# Saccharomyces cerevisiae ATP-dependent RNA helicase eIF4A (TIF1)

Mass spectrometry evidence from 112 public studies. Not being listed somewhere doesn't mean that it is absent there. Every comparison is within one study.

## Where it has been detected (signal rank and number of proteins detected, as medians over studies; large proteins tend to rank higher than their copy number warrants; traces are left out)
  cultured cells  #56 of 2700 (94 studies, middle half 39 to 83)
  meiotic cells  #58 of 2600 (1 study)
  colonies  #69 of 2500 (1 study)
  yeast bread (Triticum aestivum with Saccharomyces cerevisiae)  #180 of 1400 (1 study)

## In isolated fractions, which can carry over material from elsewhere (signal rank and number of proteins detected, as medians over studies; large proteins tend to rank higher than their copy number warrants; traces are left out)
  cultured cells, soluble fraction  #21 of 2200 (4 studies, 21 to 30)
  cultured cells, cytosol  #30 of 2600 (1 study)
  cultured cells, insoluble fraction  #54 of 3000 (2 studies, 16 to 91)
  cultured cells, 6,000 g pellet  #69 of 4000 (1 study)
  cultured cells, chromatin  #74 of 4300 (2 studies, 61 to 88)
  cultured cells, pellet fraction (high molecular weight complexes)  #33 of 830 (1 study)
  cultured cells, 12,000 g pellet  #87 of 3600 (1 study)
  cultured cells, polysome fraction F2 (disomes)  #56 of 920 (1 study)
  cultured cells, 24,000 g pellet  #110 of 3400 (1 study)
  cultured cells, monosome fraction F1  #60 of 1000 (1 study)
  cultured cells, 3,000 g pellet  #120 of 3900 (1 study)
  cultured cells, 1,000 g pellet  #120 of 3900 (1 study)
  cultured cells, polysome fraction F3  #64 of 840 (1 study)
  cultured cells, heavy polysome fraction F5  #67 of 680 (1 study)
  cultured cells, polysome fraction F4  #78 of 810 (1 study)
  cultured cells, 78,000 g pellet  #160 of 2800 (1 study)
  cultured cells, carbonate-washed membranes  #160 of 2900 (1 study)
  cultured cells, nucleus  #250 of 3400 (2 studies, 7 to 500)
  cultured cells, crude membranes  #270 of 3500 (1 study)
  cultured cells, size-exclusion fraction 5 (high molecular weight)  #110 of 610 (1 study)
  cultured cells, mitochondria  #270 of 2800 (5 studies, 250 to 320)
  cultured cells, size-exclusion fraction 6 (high molecular weight)  #120 of 580 (1 study)
  cultured cells, ER membranes, Elo3 immunoisolation  #270 of 2100 (1 study)
  cultured cells, ER membranes, Rtn1 immunoisolation  #290 of 2300 (1 study)
  cultured cells, vacuolar membrane  #330 of 2600 (1 study)
  cultured cells, ribosomes  #300 of 1900 (1 study)
  cultured cells, vacuoles  #410 of 2000 (1 study)

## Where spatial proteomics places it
  cytosol  yeast cells

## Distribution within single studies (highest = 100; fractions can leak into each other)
  fractions of cultured cells: whole 100, carbonate-washed membranes 50, ER membranes, Rtn1 immunoisolation 35, crude membranes 35
  fractions of cultured cells: cytosol 100, 12,000 g pellet 37, 6,000 g pellet 35, 24,000 g pellet 34, down to 78,000 g pellet 21

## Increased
  Zeocin vs untreated, in wild-type cells, in chromatin fraction of alpha-factor G1-arrested Saccharomyces cerevisiae cells: 1.3x (n=3)
  desiccated and rehydrated soluble fraction vs total lysate, in clarified lysate of Saccharomyces cerevisiae BY4742 cells from log-phase culture: 1.8x (n=3)

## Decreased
  tunicamycin (4 h) vs untreated, in wild-type Saccharomyces cerevisiae cells grown in SCD medium: 1.5x (n=4)
  41°C for 4 h vs 25°C, in wild-type, in Saccharomyces cerevisiae BY4741 cells grown in YPD: 1.6x (n=3)
  ethanol vs glucose as carbon source, wild type, in Saccharomyces cerevisiae cells: 1.7x (n=4)

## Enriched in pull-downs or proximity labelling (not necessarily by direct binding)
  GFP-Sgt1 pull-down vs GFP alone, at 30 °C, in anti-GFP pull-downs from Saccharomyces cerevisiae cells expressing GFP or GFP-Sgt1: 2.7x (n=4)
  GFP-Sgt1 pull-down vs GFP alone, after heat shock at 42 °C for 30 min, in anti-GFP pull-downs from Saccharomyces cerevisiae cells expressing GFP or GFP-Sgt1: 2x (n=4)

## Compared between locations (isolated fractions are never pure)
  Elo3-isolated ER membranes vs whole cell lysate, in Saccharomyces cerevisiae cells expressing Elo3 bait grown in SCD complete medium: 1.3x lower (n=3)

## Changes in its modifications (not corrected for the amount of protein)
  S11 phosphorylation (P10081): nitrogen starvation vs exponential growth, wild type, in Saccharomyces cerevisiae wild-type cells grown in synthetic dextrose complete medium: 2.5x higher (n=6)